Title: Anionic metabolite changes in mouse gastrocnemius after a 48-hour fast

Male C57BL/6J mice were deprived of food for 48 hours and their gastrocnemius muscle compared with that of fed controls. During prolonged fasting the liver converts fatty acids into ketone bodies that muscle takes up as fuel. Organic acids and phosphorylated metabolites were measured by capillary electrophoresis-mass spectrometry in negative ion mode.

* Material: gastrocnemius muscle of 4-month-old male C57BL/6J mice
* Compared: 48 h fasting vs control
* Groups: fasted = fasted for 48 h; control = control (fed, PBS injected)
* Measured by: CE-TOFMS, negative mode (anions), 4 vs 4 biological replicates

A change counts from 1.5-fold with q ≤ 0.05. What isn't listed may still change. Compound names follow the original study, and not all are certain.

Of 78 compounds compared, 5 were higher and 2 lower in “fasted” than in “control”.

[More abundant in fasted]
Molecule	Fold	Consistent replicates
3-Hydroxybutyric acid	4.6x	4/4
CDP-choline	4x	4/4
2-Hydroxyisovaleric acid	3.5x	4/4
N-Acetylaspartylglutamic acid	2.8x	4/4

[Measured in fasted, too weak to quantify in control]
Name	Replicates detected
2-Hydroxybutyric acid	4/4

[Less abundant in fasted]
Name	Fold	Consistent replicates
Pantothenic acid	4.4x	4/4
3-Phosphoglyceric acid	2.8x	2/2

3-Hydroxybutyrate, the main circulating ketone body, rises several-fold, and 2-hydroxybutyric acid, linked to amino acid catabolism and glutathione synthesis, is detected in fasted but not control muscle. Pantothenic acid, a vitamin obtained from food, falls, as does the glycolytic intermediate 3-phosphoglycerate.